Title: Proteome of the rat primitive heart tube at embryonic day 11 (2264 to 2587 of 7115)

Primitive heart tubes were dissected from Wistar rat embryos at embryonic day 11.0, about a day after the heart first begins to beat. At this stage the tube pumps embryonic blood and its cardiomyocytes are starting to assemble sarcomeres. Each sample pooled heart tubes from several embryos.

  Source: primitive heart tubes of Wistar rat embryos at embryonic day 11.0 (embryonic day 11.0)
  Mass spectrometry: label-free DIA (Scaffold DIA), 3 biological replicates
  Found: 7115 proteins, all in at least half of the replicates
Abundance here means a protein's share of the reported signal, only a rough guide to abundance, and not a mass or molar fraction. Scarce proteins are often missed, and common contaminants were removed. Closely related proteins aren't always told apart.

gene	protein id	protein name	share (ppm)
Pes1	Q3B8N8	Pescadillo homolog	32
Ccdc124	D3ZUL1	Coiled-coil domain-containing 124	32
Arid1b	F1LNP1	AT-rich interaction domain 1B	32
Kdm3b	M0RDF1	Lysine demethylase 3B	32
Pop1	D4AE75	POP1 homolog, ribonuclease P/MRP subunit	32
Daam1	D4ABM3	Dishevelled associated activator of morphogenesis 1 (Predicted)	32
Nol9	G3V7B0	Nucleolar protein 9	32
Camk2d	P15791	Calcium/calmodulin-dependent protein kinase type II subunit delta	32
Pfdn4	M0R5N4	Prefoldin subunit 4	32
Cdk18	O35832	Cyclin-dependent kinase 18	32
Mical2	D4A1F2	[F-actin]-monooxygenase MICAL2	32
Mtch1	B0BN30	Mitochondrial carrier 1	32
Tax1bp1	Q66HA4	Tax1-binding protein 1 homolog	32
Sms	Q3MIE9	Spermine synthase	32
Mrpl24	Q66H47	Large ribosomal subunit protein uL24m	32
Mrps7	Q5I0K8	Small ribosomal subunit protein uS7m	32
Fam98b	D4AE02	Family with sequence similarity 98, member B	32
Smarcd3	Q5U3Y2	RCG24403, isoform CRA_a	32
Cpne3	D3ZLA3	Copine 3	32
Cpt2	P18886	Carnitine O-palmitoyltransferase 2, mitochondrial	32
Kng1	P08934	Kininogen-1	32
Imp4	Q5PQR5	U3 small nucleolar ribonucleoprotein protein IMP4	32
Rbm34	Q5M9F1	RNA-binding protein 34	32
Rap1gds1	A0A0G2K1D2	RAP1, GTP-GDP dissociation stimulator 1 (Predicted), isoform CRA_a	32
Iws1	Q3SWT4	Protein IWS1 homolog	32
Xrcc4	Q5XI44	X-ray repair complementing defective repair in Chinese hamster cells 4	32
Trip11	D4ABD7	Thyroid hormone receptor interactor 11	32
Ptpn13	G3V9S3	Tyrosine-protein phosphatase non-receptor type 13	32
Pfdn5	B5DFN4	Prefoldin 5 (Predicted), isoform CRA_a	32
Utp6	F1M805	UTP6 small subunit processome component	32
Fryl	D3ZQY4	FRY-like transcription coactivator	32
Akt1	P47196	RAC-alpha serine/threonine-protein kinase	32
Nsd1	D4AA06	Nuclear receptor binding SET domain protein 1 (Predicted), isoform CRA_a	32
Kank2	D3ZD05	KN motif and ankyrin repeat domain-containing protein 2	32
Kank1	D4AE58	KN motif and ankyrin repeat domains 1	32
Atp1b3	Q63377	Sodium/potassium-transporting ATPase subunit beta-3	32
Nacc1	O35260	Nucleus accumbens-associated protein 1	32
Sh3gl1	O35964	Endophilin-A2	32
Sec16a	D3ZN76	Protein transport protein sec16	32
Pdia5	Q5I0H9	Protein disulfide-isomerase A5	32
Fhod3	F1LQJ2	Formin homology 2 domain-containing 3	31
Pofut2	D3ZUN5	Peptide-O-fucosyltransferase	31
Fam114a2	D3ZC89	Family with sequence similarity 114, member A2	31
LOC100359687	D3ZFE9	Mitochondrial ribosomal protein L1-like	31
Cops8	Q6P4Z9	COP9 signalosome complex subunit 8	31
Ythdf2	E9PU11	YTH N(6)-methyladenosine RNA-binding protein 2	31
Gab1	A0A0G2JZD5	GRB2-associated-binding protein 1	31
Agk	D3Z9L0	Acylglycerol kinase	31
Map2k6	Q925D6	Mitogen-activated protein kinase kinase 6	31
Mrpl38	Q5PQN9	Large ribosomal subunit protein mL38	31
Abcb10	Q5FVL8	ATP-binding cassette subfamily B member 10	31
Twf2	B0BMY7	Protein tyrosine kinase 9-like (A6-related protein) (Predicted), isoform CRA_b	31
Gstm1	P04905	Glutathione S-transferase Mu 1	31
Phax	Q63068	Phosphorylated adapter RNA export protein	31
Prp4k	Q5RKH1	Serine/threonine-protein kinase PRP4 homolog	31
Zfp512	D3ZIF0	Zinc finger protein 512	31
Lmod1	A0A0G2K0D3	Leiomodin-1	31
Tarbp2	Q3SWU0	RISC-loading complex subunit TARBP2	31
Rhot1	A0A0G2K777	Ras homolog family member T1	31
Ppan	Q5FVQ2	Peter pan homolog	31
Asns	P49088	Asparagine synthetase [glutamine-hydrolyzing]	31
Ipo8	A0A0G2K6J6	Importin N-terminal domain-containing protein	31
Pde5a	O54735	cGMP-specific 3',5'-cyclic phosphodiesterase	31
Slc27a3	D3ZJA9	Solute carrier family 27 (Fatty acid transporter), member 3 (Predicted)	31
Itsn1	Q9WVE9	Intersectin-1	31
Lactb2	Q561R9	Endoribonuclease LACTB2	31
Mrpl45	D4A104	Mitochondrial ribosomal protein L45	31
Edc3	F1M7Z1	Enhancer of mRNA-decapping protein 3	31
Rab3gap1	P69735	Rab3 GTPase-activating protein catalytic subunit	31
Aldh3a2	P30839	Aldehyde dehydrogenase family 3 member A2	31
Poldip3	D4A2B0	DNA polymerase delta-interacting protein 3	31
Myzap	Q5EB94	Myocardial zonula adherens protein	31
Prkar2b	P12369	cAMP-dependent protein kinase type II-beta regulatory subunit	31
Pus1	Q4KM92	Pseudouridylate synthase 1 homolog	31
Rif1	A0A0G2KB73	Replication timing regulatory factor 1	31
LOC103694242	F1LUE9	Ribosomal_L30_N domain-containing protein	31
Ncs1	P62168	Neuronal calcium sensor 1	31
Nap1l1	Q9Z2G8	Nucleosome assembly protein 1-like 1	31
Gtf3c1	Q63505	General transcription factor 3C polypeptide 1	30
Pls3	Q63598	Plastin-3	30
Fermt3	B2GVB9	Fermitin family member 3	30
Stx12	G3V7P1	Syntaxin-12	30
Aaas	D3ZNS8	Achalasia, adrenocortical insufficiency, alacrimia (Allgrove, triple-A) (Predicted), isoform CRA_a	30
Nip7	Q9WV50	60S ribosome subunit biogenesis protein NIP7 homolog	30
Snx6	B5DEY8	Sorting nexin	30
Tubgcp2	B2RYP8	Gamma-tubulin complex component	30
Mms19	M0R6T4	MMS19 nucleotide excision repair protein	30
Tsr1	D3ZEM8	RCG34104, isoform CRA_a	30
Erh	A0A0G2KAN5	Enhancer of rudimentary homolog	30
Cox15	D4A414	COX15 homolog, cytochrome c oxidase assembly protein (Yeast), isoform CRA_a	30
Ppfia1	A0A1B0GWS0	PTPRF-interacting protein alpha 1	30
Rnf114	Q6J2U6	E3 ubiquitin-protein ligase RNF114	30
Sptlc2	Q3B7D2	Serine palmitoyltransferase 2	30
Pwp2	D3ZV54	PWP2, small subunit processome component	30
Psme1-ps1	A0A0G2JVP9	Proteasome activator complex subunit 1	30
Slc12a2	E9PTX9	Solute carrier family 12 member 2	30
Wtap	D3ZPY0	Female-lethal(2)D homolog	30
Zmynd8	A8C4G9	Spikar	30
Cpt1b	Q63704	Carnitine O-palmitoyltransferase 1, muscle isoform	30
Col3a1	P13941	Collagen alpha-1(III) chain	30
Csk	P32577	Tyrosine-protein kinase CSK	30
Nipsnap1	G3V728	4-nitrophenylphosphatase domain and non-neuronal SNAP25-like protein homolog 1 (C. elegans), isoform CRA_b	30
Pcbp4	D3ZCS3	Poly(rC)-binding protein 4	30
Adam10	Q10743	Disintegrin and metalloproteinase domain-containing protein 10	30
Rprd2	A0A0G2JTD1	Regulation of nuclear pre-mRNA domain-containing 2	30
Nvl	D3ZTY9	Nuclear VCP-like	30
Ddt	P80254	D-dopachrome decarboxylase	30
Dohh	Q5PPJ4	Deoxyhypusine hydroxylase	30
Nup37	G3V6M8	Nucleoporin 37	30
Mov10	D3ZUC2	RNA helicase	30
Gpc4	Q642B0	Glypican 4	30
Ppa2	D4A830	Inorganic diphosphatase	30
Slirp	D4A4W6	RCG20695, isoform CRA_b	30
Stag1	A0A0G2K9G6	Stromal antigen 1	30
Rpap3	Q68FQ7	RNA polymerase II-associated protein 3	30
Jpt1	Q6AXU6	Jupiter microtubule associated homolog 1	30
P4ha2	D3ZGT6	Procollagen-proline 4-dioxygenase	30
Bccip	D3ZB65	BRCA2 and CDKN1A-interacting protein	30
RGD1311345	F7FM32	Queuosine salvage protein	30
Triobp	A0A0G2K1P8	TRIO and F-actin-binding protein	30
Cks1b	B2RZ99	Cyclin-dependent kinases regulatory subunit	30
Eif2b1	Q64270	Translation initiation factor eIF2B subunit alpha	30
Huwe1	P51593	E3 ubiquitin-protein ligase HUWE1	30
Mrpl49	Q7TP77	39S ribosomal protein L49, mitochondrial	30
Ndufa5	Q63362	NADH dehydrogenase [ubiquinone] 1 alpha subcomplex subunit 5	30
Uba5	Q5M7A4	Ubiquitin-like modifier-activating enzyme 5	30
Grwd1	Q5XI13	Glutamate-rich WD repeat-containing protein 1	30
Ptgis	Q62969	Prostacyclin synthase	29
Vac14	Q80W92	Protein VAC14 homolog	29
Yif1b	Q6PEC3	Protein YIF1B	29
Frg1	D3ZZK8	FSHD region gene 1	29
Nenf	Q6IUR5	Neudesin	29
Utp25	Q5M9G7	U3 small nucleolar RNA-associated protein 25 homolog	29
Hddc2	D3ZKT8	5'-deoxynucleotidase HDDC2	29
Taf7	B0BN78	TATA-box binding protein associated factor 7	29
Adh5	P12711	Alcohol dehydrogenase class-3	29
Anapc5	A1L1K3	Anaphase-promoting complex subunit 5	29
Kdm2a	D3ZTJ7	F-box and leucine-rich repeat protein 11 (Predicted)	29
Wdr74	B0BNI2	RCG47471, isoform CRA_a	29
Ilkap	Q9Z1Z6	Integrin-linked kinase-associated serine/threonine phosphatase 2C	29
Spen	F1M455	Spen family transcriptional repressor	29
Tmod3	Q6AXW2	RCG25684, isoform CRA_a	29
Gmfb	Q63228	Glia maturation factor beta	29
Polr3a	E9PTB6	DNA-directed RNA polymerase subunit	29
Sephs1	D3ZFY0	Selenide, water dikinase	29
Mprip	Q9ERE6	Myosin phosphatase Rho-interacting protein	29
Arid2	D3ZJU0	AT-rich interaction domain 2	29
Cnot10	Q5XIA4	CCR4-NOT transcription complex subunit 10	29
Usp13	D3ZDI9	Ubiquitin carboxyl-terminal hydrolase	29
Gtf3c3	D4A7Q9	General transcription factor IIIC subunit 3	29
Klhl22	D3ZZC3	Kelch-like protein 22	29
Stag2	A0A0G2K4D9	Stromal antigen 2	29
Dhx38	D4A321	RNA helicase	29
LOC103690018	F6T071	Golgi reassembly-stacking protein 2-like	29
Hmmr	P97779	Hyaluronan-mediated motility receptor	29
Phpt1	D3ZP47	14 kDa phosphohistidine phosphatase	29
Pycr2	Q6AY23	Pyrroline-5-carboxylate reductase 2	29
Samhd1	D3Z898	Deoxynucleoside triphosphate triphosphohydrolase SAMHD1	29
Mrpl16	Q5M818	Large ribosomal subunit protein uL16m	29
Xrcc1	Q9ESZ0	DNA repair protein XRCC1	29
Prkdc	D3ZTN0	DNA-dependent protein kinase catalytic subunit	29
Tnpo3	D4AAM0	Transportin 3	29
Pcid2	F1MAF5	PCI domain-containing 2	29
Stt3b	B2RYD7	Dolichyl-diphosphooligosaccharide--protein glycotransferase	29
Pin1	B0BNL2	Peptidyl-prolyl cis-trans isomerase	29
Polr3b	D3ZV30	DNA-directed RNA polymerase subunit beta	29
Rpap1	Q3T1I9	RNA polymerase II-associated protein 1	29
Rbbp6	G3V953	RB-binding protein 6, ubiquitin ligase	29
Hemgn	Q6AZ54	Hemogen	29
Nle1	B2GV82	Notchless protein homolog 1	29
Rbms2	A0A0G2JYJ7	RNA-binding motif, single stranded-interacting protein 2	29
Fam3c	Q810F4	Protein FAM3C	29
Tbc1d17	B1H264	TBC1 domain family, member 17	29
Acsl1	P18163	Long-chain-fatty-acid--CoA ligase 1	29
Mvp	Q62667	Major vault protein	29
Ube2c	D3ZUW6	Ubiquitin-conjugating enzyme E2 C	29
Dcun1d5	Q5PPL2	DCN1-like protein 5	28
Clcn5	P51796	H(+)/Cl(-) exchange transporter 5	28
Wdr92	B1WC85	RCG23253, isoform CRA_a	28
Kif13b	A0A0G2K8Z9	Kinesin family member 13B	28
Mpdz	O55164	Multiple PDZ domain protein	28
Cep131	D4AEL8	5-azacytidine induced gene 1 (Predicted), isoform CRA_a	28
Gpx8	D3ZPW7	Glutathione peroxidase	28
Erlin2	B5DEH2	Erlin-2	28
Fam192a	Q6AY90	NEFA-interacting nuclear protein NIP30	28
Ralb	P36860	Ras-related protein Ral-B	28
LOC103694869	F2Z3T7	Isochorismatase domain-containing protein 1	28
Szrd1	Q5XIA2	SUZ RNA-binding domain-containing	28
Mnat1	Q8CIR5	CDK-activating kinase assembly factor MAT1	28
Magi1	Q4L1J4	Membrane-associated guanylate kinase, WW and PDZ domain-containing protein 1	28
Septin2	Q91Y81	Septin-2	28
Maged2	Q3B7U1	MAGE family member D2	28
Acsl3	Q63151	Fatty acid CoA ligase Acsl3	28
Pdk3	B5DFI9	Protein-serine/threonine kinase	28
Carnmt1	Q5BJZ6	Carnosine N-methyltransferase	28
Trim33	D3ZUK4	Tripartite motif-containing 33	28
Slc16a3	O35910	Monocarboxylate transporter 4	28
Srsf4	G3V798	Serine and arginine-rich-splicing factor 4	28
Tut4	A0A0G2JZ04	Terminal uridylyl transferase 4	28
Dcaf7	B2RZ68	DDB1 and CUL4-associated factor 7	28
Tyw1	B5DF48	Radical S-adenosyl methionine and flavodoxin domain-containing protein 1	28
Cenpf	E9PT83	Centromere protein F	28
Nt5c3a	B2GUX5	5'-nucleotidase	28
Pithd1	D4ABS5	PITH domain-containing 1	28
Arglu1	Q5BJT0	Arginine and glutamate-rich protein 1	28
Stam	B5DF55	Signal transducing adaptor molecule	28
Nup214	M0RBV9	Nucleoporin 214	28
Ubl5	A9UMW0	Ubiquitin-like protein 5	28
Unc119	Q62885	Protein unc-119 homolog A	28
Polr1c	Q5RJK9	DNA-directed RNA polymerases I and III subunit RPAC1	28
Pabpn1	G3V7Z8	Poly(A) binding protein, nuclear 1, isoform CRA_a	28
Lsm4	D4A2C6	U6 snRNA-associated Sm-like protein LSm4	28
Hpcal1	P62749	Hippocalcin-like protein 1	28
Ap1s1	B5DFI3	AP complex subunit sigma	28
Ankrd50	F1LWB9	Ankyrin repeat domain 50	28
Nup210	P11654	Nuclear pore membrane glycoprotein 210	28
Zfp428	D4A7Q6	Zinc finger protein 428	28
Gtpbp1	D2XV59	GTP-binding protein 1	28
Vars2	Q6MG21	Valine--tRNA ligase, mitochondrial	28
Fam136a	B0BN94	Protein FAM136A	28
Acp6	Q4FZU0	Acid phosphatase 6, lysophosphatidic	28
Sh3bgrl	B5DFD8	SH3 domain-binding glutamic acid-rich-like protein	28
Irf2bpl	Q5EIC4	Probable E3 ubiquitin-protein ligase IRF2BPL	28
Sun1	A0A0G2K016	Sad1 and UNC84 domain-containing 1	27
Tm9sf2	Q66HG5	Transmembrane 9 superfamily member 2	27
Mbd3	F7EY92	Methyl-CpG binding domain protein 3 (Predicted), isoform CRA_c	27
Fnbp1l	Q2HWF0	Formin-binding protein 1-like	27
Amt	M0R9I6	Aminomethyltransferase	27
Tmx4	G3V912	Thioredoxin domain containing 13	27
Mkln1	Q99PV3	Muskelin	27
Mrpl15	A0A0G2K9B4	39S ribosomal protein L15, mitochondrial	27
Abra	Q8K4K7	Actin-binding Rho-activating protein	27
Nob1	Q6VEU1	RNA-binding protein NOB1	27
Igbp1	O08836	Immunoglobulin-binding protein 1	27
Pogz	A0A0G2JY58	Pogo transposable element-derived with ZNF domain	27
Mrpl28	D3ZJY1	39S ribosomal protein L28, mitochondrial	27
Dync1i2	Q62871	Cytoplasmic dynein 1 intermediate chain 2	27
Heatr3	D3ZV81	HEAT repeat-containing 3	27
Fis1	P84817	Mitochondrial fission 1 protein	27
Commd10	Q68FS9	COMM domain containing 10, isoform CRA_a	27
Morc2	A0A0G2JWF7	MORC family CW-type zinc finger 2	27
Wdr70	Q5EB92	WD repeat-containing protein 70	27
Dcaf1	A0A0G2KAM8	DDB1 and CUL4-associated factor 1	27
Prkcd	P09215	Protein kinase C delta type	27
Parva	Q9HB97	Alpha-parvin	27
Rcor2	Q5FWT8	REST corepressor 2	27
Klhl9	B5DEL5	Kelch-like 9 (Drosophila)	27
Wls	Q6P689	Protein wntless homolog	27
Tanc1	Q6F6B3	Protein TANC1	27
Rhot2	Q7TSA0	Mitochondrial Rho GTPase 2	27
Vps4a	Q793F9	Vacuolar protein sorting-associated protein 4A	27
Sh3bgrl3	B2RZ27	SH3 domain-binding glutamic acid-rich-like protein 3	27
Poglut1	G3V9D0	Protein O-glucosyltransferase 1	27
Vps35l	Q5XI83	VPS35 endosomal protein-sorting factor-like	27
Sdf4	Q91ZS3	45 kDa calcium-binding protein	27
Gss	P46413	Glutathione synthetase	27
Cbr1	P47727	Carbonyl reductase [NADPH] 1	27
Me2	A0A0G2K502	Malic enzyme	27
Pold3	F6T1W7	DNA polymerase delta subunit 3	27
Pno1	Q6VBQ8	RNA-binding protein PNO1	27
Mrps5	D3ZYT2	Mitochondrial ribosomal protein S5	27
Dhx16	Q6MG13	RNA helicase	27
Fam49a	B0BN65	Family with sequence similarity 49, member A	27
Ankle2	Q7TP65	Ankyrin repeat and LEM domain-containing protein 2	27
C4bpa	Q63514	C4b-binding protein alpha chain	27
Kif22	Q5I0E8	Kinesin-like protein KIF22	27
Ppig	O55035	Peptidyl-prolyl cis-trans isomerase G	27
Slc1a4	Q76GL9	Amino acid transporter	27
Slc2a3	Q07647	Solute carrier family 2, facilitated glucose transporter member 3	26
RGD1310507	A0A0G2K896	Similar to RIKEN cDNA 1300017J02	26
Pum2	D3ZQL8	Pumilio 2 (Drosophila)	26
Mapre2	Q3B8Q0	Microtubule-associated protein RP/EB family member 2	26
Lancl2	Q68FQ9	LanC lantibiotic synthetase component C-like 2 (Bacterial)	26
Thumpd3	D3ZSV7	Similar to THUMP domain containing 3 (Predicted), isoform CRA_a	26
Nectin2	Q5FVC5	Nectin cell adhesion molecule 2	26
Rtn4ip1	B2GUZ6	Reticulon 4-interacting protein 1	26
Rbbp5	D3ZC01	RB-binding protein 5, histone lysine methyltransferase complex subunit	26
Nkrfl	A0A0G2JTH1	NFKB repressing factor-like	26
LOC100912618	D3ZFY8	Ubiquitin-conjugating enzyme E2 variant 1-like	26
Mdc1	Q5U2M8	Mediator of DNA damage checkpoint protein 1	26
Ift172	Q9JKU3	Intraflagellar transport protein 172 homolog	26
Serpina3n	P09006	Serine protease inhibitor A3N	26
Sf3b6	M0R835	Splicing factor 3B, subunit 6	26
RGD1560402	M0R6Y8	Phosphoglycerate kinase	26
Mrps34	D4ABM5	Mitochondrial ribosomal protein S34	26
Abi1	Q9QZM5	Abl interactor 1	26
Luc7l3	D3ZFB2	LUC7-like 3 pre-mRNA-splicing factor	26
Qrich1	A0A0G2JX16	Glutamine-rich 1	26
Rdh11	Q6TUD3	NADP-retinol dehydrogenase	26
Filip1	Q8K4T4	Filamin-A-interacting protein 1	26
Msto1	D3ZMW3	Protein misato homolog 1	26
Bms1	E9PTV4	BMS1 ribosome biogenesis factor	26
Homer1	Q9Z214	Homer protein homolog 1	26
Rbfox2	A1A5R1	RNA binding protein fox-1 homolog 2	26
Galt	P43424	Galactose-1-phosphate uridylyltransferase	26
Dpysl5	Q9JHU0	Dihydropyrimidinase-related protein 5	26
Pik3c3	O88763	Phosphatidylinositol 3-kinase catalytic subunit type 3	26
Anks1a	D4AC12	Ankyrin repeat and SAM domain containing 1 (Predicted)	26
Zbed5	D3ZTR5	Zinc finger BED-type containing 5	26
Homer3	Q9Z2X5	Homer protein homolog 3	26
Rbm4b	Q64LC9	RNA-binding protein 4B	26
Eif2b5	Q64350	Translation initiation factor eIF2B subunit epsilon	26
Pgrmc2	Q5XIU9	Membrane-associated progesterone receptor component 2	26
Tceal8	Q6I7R5	Transcription elongation factor A protein-like 8	26
Reps1	A0A0G2JZY3	RALBP1-associated Eps domain-containing 1	26
Ripor1	Q4FZU8	Rho family-interacting cell polarization regulator 1	26
Gcc1	D3ZPA1	GRIP and coiled-coil domain-containing 1	26
Gtf3c4	D3ZD80	General transcription factor IIIC subunit 4	25
Nol11	A0A0G2K1A9	Nucleolar protein 11	25
Rcor1	F1LXS5	REST corepressor 1	25
Rab10	P35281	Ras-related protein Rab-10	25
Vti1b	P58200	Vesicle transport through interaction with t-SNAREs homolog 1B	25
Pdxk	O35331	Pyridoxal kinase	25
Pcbp3	Q6AY48	Poly(rC)-binding protein 3	25
Tmlhe	Q91ZW6	Trimethyllysine dioxygenase, mitochondrial	25
Rbmxrtl	P84586	RNA-binding motif protein, X chromosome retrogene-like	25
Naga	Q66H12	Alpha-N-acetylgalactosaminidase	25
Cog4	D3ZZM3	Component of oligomeric Golgi complex 4	25
Oxsr1	D3ZUC9	Non-specific serine/threonine protein kinase	25
Zcchc8	D3ZUL8	TRAMP-like complex RNA-binding factor ZCCHC8	25
Tbl1x	G3V6G5	Transducin (Beta)-like 1 X-linked (Predicted)	25
Plekha5	E9PTG5	Pleckstrin homology domain-containing A5	25
Mrpl37	Q6AXT0	Large ribosomal subunit protein mL37	25
Fat1	A0A0G2K5L1	FAT atypical cadherin 1	25